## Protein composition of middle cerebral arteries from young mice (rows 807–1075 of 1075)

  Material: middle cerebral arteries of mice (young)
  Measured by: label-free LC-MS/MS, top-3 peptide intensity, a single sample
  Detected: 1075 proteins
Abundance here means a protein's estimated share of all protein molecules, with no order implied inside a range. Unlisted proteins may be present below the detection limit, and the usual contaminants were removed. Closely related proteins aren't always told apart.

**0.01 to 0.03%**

| gene | accession | protein |
| --- | --- | --- |
| Abce1 | P61222 | ATP-binding cassette sub-family E member 1 |
| Acad9 | Q8JZN5 | Complex I assembly factor ACAD9, mitochondrial |
| Acadsb | Q9DBL1 | Short/branched chain specific acyl-CoA dehydrogenase, mitochondrial |
| Aco1 | P28271 | Cytoplasmic aconitate hydratase |
| Acp1 | Q9D358 | Low molecular weight phosphotyrosine protein phosphatase |
| Acyp1 | P56376 | Acylphosphatase-1 |
| Adcy5 | P84309 | Adenylate cyclase type 5 |
| Add1 | Q9QYC0 | Alpha-adducin |
| Add3 | Q9QYB5 | Gamma-adducin |
| Adsl | P54822 | Adenylosuccinate lyase |
| Aldh18a1 | Q9Z110 | Delta-1-pyrroline-5-carboxylate synthase |
| Anp32e | P97822 | Acidic leucine-rich nuclear phosphoprotein 32 family member E |
| Apoc3 | P33622 | Apolipoprotein C-III |
| Apoe | P08226 | Apolipoprotein E |
| Atp1b1 | P14094 | Sodium/potassium-transporting ATPase subunit beta-1 |
| Atp1b2 | P14231 | Sodium/potassium-transporting ATPase subunit beta-2 |
| Atp6v1b2 | P62814 | V-type proton ATPase subunit B, brain isoform |
| Basp1 | Q91XV3 | Brain acid soluble protein 1 |
| C4b | P01029 | Complement C4-B |
| Calu | O35887 | Calumenin |
| Camk2d | Q6PHZ2 | Calcium/calmodulin-dependent protein kinase type II subunit delta |
| Cbr2 | P08074 | Carbonyl reductase [NADPH] 2 |
| Ccn5 | Q9Z0G4 | CCN family member 5 |
| Cd200 | O54901 | OX-2 membrane glycoprotein |
| Cdipt | Q8VDP6 | CDP-diacylglycerol--inositol 3-phosphatidyltransferase |
| Cfh | P06909 | Complement factor H |
| Chchd3 | Q9CRB9 | MICOS complex subunit Mic19 |
| Cisd1 | Q91WS0 | CDGSH iron-sulfur domain-containing protein 1 |
| Col4a3 | Q9QZS0 | Collagen alpha-3(IV) chain |
| Col5a1 | O88207 | Collagen alpha-1(V) chain |
| Copb1 | Q9JIF7 | Coatomer subunit beta |
| Cops4 | O88544 | COP9 signalosome complex subunit 4 |
| Coro1a | O89053 | Coronin-1A |
| Cp | Q61147 | Ceruloplasmin |
| Cryab | P23927 | Alpha-crystallin B chain |
| Cstb | Q62426 | Cystatin-B |
| Ctnnd1 | P30999 | Catenin delta-1 |
| Cuta | Q9CQ89 | Protein CutA |
| Cyb5b | Q9CQX2 | Cytochrome b5 type B |
| Cyfip1 | Q7TMB8 | Cytoplasmic FMR1-interacting protein 1 |
| Cygb | Q9CX80 | Cytoglobin |
| Dhx15 | O35286 | ATP-dependent RNA helicase DHX15 |
| Dnajb11 | Q99KV1 | DnaJ homolog subfamily B member 11 |
| Dnpep | Q9Z2W0 | Aspartyl aminopeptidase |
| Dpm1 | O70152 | Dolichol-phosphate mannosyltransferase subunit 1 |
| Dsp | E9Q557 | Desmoplakin |
| Dynlrb1 | P62627 | Dynein light chain roadblock-type 1 |
| Ehd3 | Q9QXY6 | EH domain-containing protein 3 |
| Eif2s3x | Q9Z0N1 | Eukaryotic translation initiation factor 2 subunit 3, X-linked |
| Eif4a1 | P60843 | Eukaryotic initiation factor 4A-I |
| Elavl1 | P70372 | ELAV-like protein 1 |
| Eml1 | Q05BC3 | Echinoderm microtubule-associated protein-like 1 |
| Enah | Q03173 | Protein enabled homolog |
| Erap1 | Q9EQH2 | Endoplasmic reticulum aminopeptidase 1 |
| Etfdh | Q921G7 | Electron transfer flavoprotein-ubiquinone oxidoreductase, mitochondrial |
| Ewsr1 | Q61545 | RNA-binding protein EWS |
| F2 | P19221 | Prothrombin |
| Fermt3 | Q8K1B8 | Fermitin family homolog 3 |
| Flii | Q9JJ28 | Protein flightless-1 homolog |
| Fmod | P50608 | Fibromodulin |
| Fth1 | P09528 | Ferritin heavy chain |
| Gja1 | P23242 | Gap junction alpha-1 protein |
| Glod4 | Q9CPV4 | Glyoxalase domain-containing protein 4 |
| Gstt3 | Q99L20 | Glutathione S-transferase theta-3 |
| Gucy1a1 | Q9ERL9 | Guanylate cyclase soluble subunit alpha-1 |
| H1-4 | P43274 | Histone H1.4 |
| H2-Q10 | P01898 | H-2 class I histocompatibility antigen, Q10 alpha chain |
| Hsdl2 | Q2TPA8 | Hydroxysteroid dehydrogenase-like protein 2 |
| Hspb6 | Q5EBG6 | Heat shock protein beta-6 |
| Hsph1 | Q61699 | Heat shock protein 105 kDa |
| Ipo7 | Q9EPL8 | Importin-7 |
| Itga2b | Q9QUM0 | Integrin alpha-IIb |
| Itih2 | Q61703 | Inter-alpha-trypsin inhibitor heavy chain H2 |
| Kars1 | Q99MN1 | Lysine--tRNA ligase |
| Kctd12 | Q6WVG3 | BTB/POZ domain-containing protein KCTD12 |
| Khsrp | Q3U0V1 | Far upstream element-binding protein 2 |
| Kng1 | O08677 | Kininogen-1 |
| Lasp1 | Q61792 | LIM and SH3 domain protein 1 |
| Lifr | P42703 | Leukemia inhibitory factor receptor |
| Lmnb2 | P21619 | Lamin-B2 |
| Lsm2 | O35900 | U6 snRNA-associated Sm-like protein LSm2 |
| Ltbp1 | Q8CG19 | Latent-transforming growth factor beta-binding protein 1 |
| Lypla1 | P97823 | Acyl-protein thioesterase 1 |
| Map1a | Q9QYR6 | Microtubule-associated protein 1A |
| Mccc2 | Q3ULD5 | Methylcrotonoyl-CoA carboxylase beta chain, mitochondrial |
| Mfap2 | P55002 | Microfibrillar-associated protein 2 |
| Mical1 | Q8VDP3 | [F-actin]-monooxygenase MICAL1 |
| Mob1a | Q921Y0 | MOB kinase activator 1A |
| Mob1b | Q8BPB0 | MOB kinase activator 1B |
| Msra | Q9D6Y7 | Mitochondrial peptide methionine sulfoxide reductase |
| Mtx2 | O88441 | Metaxin-2 |
| Napa | Q9DB05 | Alpha-soluble NSF attachment protein |
| Ndufa6 | Q9CQZ5 | NADH dehydrogenase [ubiquinone] 1 alpha subcomplex subunit 6 |
| Ndufb9 | Q9CQJ8 | NADH dehydrogenase [ubiquinone] 1 beta subcomplex subunit 9 |
| Ndufs3 | Q9DCT2 | NADH dehydrogenase [ubiquinone] iron-sulfur protein 3, mitochondrial |
| Ndufs5 | Q99LY9 | NADH dehydrogenase [ubiquinone] iron-sulfur protein 5 |
| Nit1 | Q8VDK1 | Deaminated glutathione amidase |
| Nit2 | Q9JHW2 | Omega-amidase NIT2 |
| Nsf | P46460 | Vesicle-fusing ATPase |
| Nt5c2 | Q3V1L4 | Cytosolic purine 5'-nucleotidase |
| Numa1 | E9Q7G0 | Nuclear mitotic apparatus protein 1 |
| Orm1 | Q60590 | Alpha-1-acid glycoprotein 1 |
| Pacsin2 | Q9WVE8 | Protein kinase C and casein kinase substrate in neurons protein 2 |
| Pccb | Q99MN9 | Propionyl-CoA carboxylase beta chain, mitochondrial |
| Pdgfrb | P05622 | Platelet-derived growth factor receptor beta |
| Pfdn5 | Q9WU28 | Prefoldin subunit 5 |
| Pfdn6 | Q03958 | Prefoldin subunit 6 |
| Pgam2 | O70250 | Phosphoglycerate mutase 2 |
| Pi15 | Q8BS03 | Peptidase inhibitor 15 |
| Pnp | P23492 | Purine nucleoside phosphorylase |
| Poglut1 | Q8BYB9 | Protein O-glucosyltransferase 1 |
| Ppid | Q9CR16 | Peptidyl-prolyl cis-trans isomerase D |
| Ppp5c | Q60676 | Serine/threonine-protein phosphatase 5 |
| Ppt1 | O88531 | Palmitoyl-protein thioesterase 1 |
| Psma3 | O70435 | Proteasome subunit alpha type-3 |
| Psma4 | Q9R1P0 | Proteasome subunit alpha type-4 |
| Psmc3 | O88685 | 26S proteasome regulatory subunit 6A |
| Psmc6 | P62334 | 26S proteasome regulatory subunit 10B |
| Psmd12 | Q9D8W5 | 26S proteasome non-ATPase regulatory subunit 12 |
| Psmd4 | O35226 | 26S proteasome non-ATPase regulatory subunit 4 |
| Ptgr3 | Q8BGC4 | Prostaglandin reductase-3 |
| Ptms | Q9D0J8 | Parathymosin |
| Pura | P42669 | Transcriptional activator protein Pur-alpha |
| Q8C3W1 | Q8C3W1 | Uncharacterized protein C1orf198 homolog |
| Qars1 | Q8BML9 | Glutamine--tRNA ligase |
| Rab1b | Q9D1G1 | Ras-related protein Rab-1B |
| Rab2a | P53994 | Ras-related protein Rab-2A |
| Rad23b | P54728 | UV excision repair protein RAD23 homolog B |
| Rap1a | P62835 | Ras-related protein Rap-1A |
| Rbp1 | Q00915 | Retinol-binding protein 1 |
| Reck | Q9Z0J1 | Reversion-inducing cysteine-rich protein with Kazal motifs |
| Rnps1 | Q99M28 | RNA-binding protein with serine-rich domain 1 |
| Rpl30 | P62889 | Large ribosomal subunit protein eL30 |
| Sars1 | P26638 | Serine--tRNA ligase, cytoplasmic |
| Sec13 | Q9D1M0 | Protein SEC13 homolog |
| Sec31a | Q3UPL0 | Protein transport protein Sec31A |
| Sfxn1 | Q99JR1 | Sideroflexin-1 |
| Sgcd | P82347 | Delta-sarcoglycan |
| Shmt2 | Q9CZN7 | Serine hydroxymethyltransferase, mitochondrial |
| Slc25a1 | Q8JZU2 | Tricarboxylate transport protein, mitochondrial |
| Slc25a11 | Q9CR62 | Mitochondrial 2-oxoglutarate/malate carrier protein |
| Slc25a5 | P51881 | ADP/ATP translocase 2 |
| Snta1 | Q61234 | Alpha-1-syntrophin |
| Snx5 | Q9D8U8 | Sorting nexin-5 |
| Snx6 | Q6P8X1 | Sorting nexin-6 |
| Sparc | P07214 | SPARC |
| Spta1 | P08032 | Spectrin alpha chain, erythrocytic 1 |
| Sptb | P15508 | Spectrin beta chain, erythrocytic |
| Sqor | Q9R112 | Sulfide:quinone oxidoreductase, mitochondrial |
| Ssr4 | Q62186 | Translocon-associated protein subunit delta |
| Stim1 | P70302 | Stromal interaction molecule 1 |
| Stxbp1 | O08599 | Syntaxin-binding protein 1 |
| Stxbp3 | Q60770 | Syntaxin-binding protein 3 |
| Surf4 | Q64310 | Surfeit locus protein 4 |
| Syn2 | Q64332 | Synapsin-2 |
| Syne1 | Q6ZWR6 | Nesprin-1 |
| Tbca | P48428 | Tubulin-specific chaperone A |
| Tjp2 | Q9Z0U1 | Tight junction protein 2 |
| Tsn | Q62348 | Translin |
| Tubb3 | Q9ERD7 | Tubulin beta-3 chain |
| Tubb4a | Q9D6F9 | Tubulin beta-4A chain |
| Tubb6 | Q922F4 | Tubulin beta-6 chain |
| Txndc12 | Q9CQU0 | Thioredoxin domain-containing protein 12 |
| Unc45a | Q99KD5 | Protein unc-45 homolog A |
| Upf1 | Q9EPU0 | Regulator of nonsense transcripts 1 |
| Vars1 | Q9Z1Q9 | Valine--tRNA ligase |
| Vasp | P70460 | Vasodilator-stimulated phosphoprotein |
| Vps26a | P40336 | Vacuolar protein sorting-associated protein 26A |
| Vwa1 | Q8R2Z5 | von Willebrand factor A domain-containing protein 1 |
| Wars1 | P32921 | Tryptophan--tRNA ligase, cytoplasmic |
| Xpo1 | Q6P5F9 | Exportin-1 |

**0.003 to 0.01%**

| symbol | protein id | protein name |
| --- | --- | --- |
| Abcb1a | P21447 | ATP-dependent translocase ABCB1 |
| Acot2 | Q9QYR9 | Acyl-coenzyme A thioesterase 2, mitochondrial |
| Adss1 | P28650 | Adenylosuccinate synthetase isozyme 1 |
| Akr7a2 | Q8CG76 | Aflatoxin B1 aldehyde reductase member 2 |
| Aldh1l2 | Q8K009 | Mitochondrial 10-formyltetrahydrofolate dehydrogenase |
| Ano10 | Q8BH79 | Anoctamin-10 |
| Appl1 | Q8K3H0 | DCC-interacting protein 13-alpha |
| Arcn1 | Q5XJY5 | Coatomer subunit delta |
| Arpc5 | Q9CPW4 | Actin-related protein 2/3 complex subunit 5 |
| Arpc5l | Q9D898 | Actin-related protein 2/3 complex subunit 5-like protein |
| Blmh | Q8R016 | Bleomycin hydrolase |
| Ccn2 | P29268 | CCN family member 2 |
| Chchd2 | Q9D1L0 | Coiled-coil-helix-coiled-coil-helix domain-containing protein 2 |
| Cmpk2 | Q3U5Q7 | UMP-CMP kinase 2, mitochondrial |
| Cpt1b | Q924X2 | Carnitine O-palmitoyltransferase 1, muscle isoform |
| Dars1 | Q922B2 | Aspartate--tRNA ligase, cytoplasmic |
| Dbnl | Q62418 | Drebrin-like protein |
| Dcps | Q9DAR7 | m7GpppX diphosphatase |
| Ddb1 | Q3U1J4 | DNA damage-binding protein 1 |
| Ddx19a | Q61655 | ATP-dependent RNA helicase DDX19A |
| Dnaja2 | Q9QYJ0 | DnaJ homolog subfamily A member 2 |
| Dync1li2 | Q6PDL0 | Cytoplasmic dynein 1 light intermediate chain 2 |
| Eci2 | Q9WUR2 | Enoyl-CoA delta isomerase 2 |
| Eftud2 | O08810 | 116 kDa U5 small nuclear ribonucleoprotein component |
| Egfl8 | Q6GUQ1 | Epidermal growth factor-like protein 8 |
| Eif5 | P59325 | Eukaryotic translation initiation factor 5 |
| Fabp4 | P04117 | Fatty acid-binding protein, adipocyte |
| FAM120A | Q6A0A9 | Constitutive coactivator of PPAR-gamma-like protein 1 |
| Farp1 | F8VPU2 | FERM, ARHGEF and pleckstrin domain-containing protein 1 |
| Fkbp2 | P45878 | Peptidyl-prolyl cis-trans isomerase FKBP2 |
| Galk1 | Q9R0N0 | Galactokinase |
| Gna13 | P27601 | Guanine nucleotide-binding protein subunit alpha-13 |
| Gnai1 | B2RSH2 | Guanine nucleotide-binding protein G(i) subunit alpha-1 |
| Gnai3 | Q9DC51 | Guanine nucleotide-binding protein G(i) subunit alpha-3 |
| Gnpda2 | Q9CRC9 | Glucosamine-6-phosphate deaminase 2 |
| Gstk1 | Q9DCM2 | Glutathione S-transferase kappa 1 |
| Gyg1 | Q9R062 | Glycogenin-1 |
| Hdgfl3 | Q9JMG7 | Hepatoma-derived growth factor-related protein 3 |
| Hgs | Q99LI8 | Hepatocyte growth factor-regulated tyrosine kinase substrate |
| Hnrnpc | Q9Z204 | Heterogeneous nuclear ribonucleoproteins C1/C2 |
| Hnrnpf | Q9Z2X1 | Heterogeneous nuclear ribonucleoprotein F |
| Hook3 | Q8BUK6 | Protein Hook homolog 3 |
| Hsd17b12 | O70503 | Very-long-chain 3-oxoacyl-CoA reductase |
| Icam1 | P13597 | Intercellular adhesion molecule 1 |
| Icam2 | P35330 | Intercellular adhesion molecule 2 |
| Ighg2b | P01867 | Immunoglobulin heavy constant gamma 2B |
| Inmt | P40936 | Indolethylamine N-methyltransferase |
| Inpp4a | Q9EPW0 | Inositol polyphosphate-4-phosphatase type I A |
| Ipo9 | Q91YE6 | Importin-9 |
| Itgb3 | O54890 | Integrin beta-3 |
| Itih1 | Q61702 | Inter-alpha-trypsin inhibitor heavy chain H1 |
| Itpa | Q9D892 | Inosine triphosphate pyrophosphatase |
| Klc1 | O88447 | Kinesin light chain 1 |
| Lama1 | P19137 | Laminin subunit alpha-1 |
| Letm1 | Q9Z2I0 | Mitochondrial proton/calcium exchanger protein |
| Lman2 | Q9DBH5 | Vesicular integral-membrane protein VIP36 |
| Lonp1 | Q8CGK3 | Lon protease homolog, mitochondrial |
| Lrrc59 | Q922Q8 | Leucine-rich repeat-containing protein 59 |
| Man2c1 | Q91W89 | Alpha-mannosidase 2C1 |
| Mtx1 | P47802 | Metaxin-1 |
| Nap1l4 | Q78ZA7 | Nucleosome assembly protein 1-like 4 |
| Ndufb7 | Q9CR61 | NADH dehydrogenase [ubiquinone] 1 beta subcomplex subunit 7 |
| Ndufv1 | Q91YT0 | NADH dehydrogenase [ubiquinone] flavoprotein 1, mitochondrial |
| Nes | Q6P5H2 | Nestin |
| Npepps | Q11011 | Puromycin-sensitive aminopeptidase |
| Npnt | Q91V88 | Nephronectin |
| Opa1 | P58281 | Dynamin-like GTPase OPA1, mitochondrial |
| Pak2 | Q8CIN4 | Serine/threonine-protein kinase PAK 2 |
| Pdk3 | Q922H2 | [Pyruvate dehydrogenase (acetyl-transferring)] kinase isozyme 3, mitochondrial |
| Pgp | Q8CHP8 | Glycerol-3-phosphate phosphatase |
| Phb2 | O35129 | Prohibitin-2 |
| Plcd1 | Q8R3B1 | 1-phosphatidylinositol 4,5-bisphosphate phosphodiesterase delta-1 |
| Poglut3 | G5E897 | Protein O-glucosyltransferase 3 |
| Ppp2r5a | Q6PD03 | Serine/threonine-protein phosphatase 2A 56 kDa regulatory subunit alpha isoform |
| Psmc2 | P46471 | 26S proteasome regulatory subunit 7 |
| Psmd1 | Q3TXS7 | 26S proteasome non-ATPase regulatory subunit 1 |
| Rbmx | Q9WV02 | RNA-binding motif protein, X chromosome |
| Rbmxl1 | Q91VM5 | RNA binding motif protein, X-linked-like-1 |
| Rcn3 | Q8BH97 | Reticulocalbin-3 |
| Rpl10 | Q6ZWV3 | Large ribosomal subunit protein uL16 |
| Rpl22 | P67984 | Large ribosomal subunit protein eL22 |
| Rps3 | P62908 | Small ribosomal subunit protein uS3 |
| Ruvbl2 | Q9WTM5 | RuvB-like 2 |
| Samm50 | Q8BGH2 | Sorting and assembly machinery component 50 homolog |
| Scamp3 | O35609 | Secretory carrier-associated membrane protein 3 |
| Set | Q9EQU5 | Protein SET |
| Skp1 | Q9WTX5 | S-phase kinase-associated protein 1 |
| Snx18 | Q91ZR2 | Sorting nexin-18 |
| Srsf1 | Q6PDM2 | Serine/arginine-rich splicing factor 1 |
| Strap | Q9Z1Z2 | Serine-threonine kinase receptor-associated protein |
| Strn3 | Q9ERG2 | Striatin-3 |
| Syt1 | P46096 | Synaptotagmin-1 |
| Thop1 | Q8C1A5 | Thimet oligopeptidase |
| Tmod2 | Q9JKK7 | Tropomodulin-2 |
| Tpm3 | P21107 | Tropomyosin alpha-3 chain |
| Ubxn6 | Q99PL6 | UBX domain-containing protein 6 |
| Vapb | Q9QY76 | Vesicle-associated membrane protein-associated protein B |
| Zmpste24 | Q80W54 | CAAX prenyl protease 1 homolog |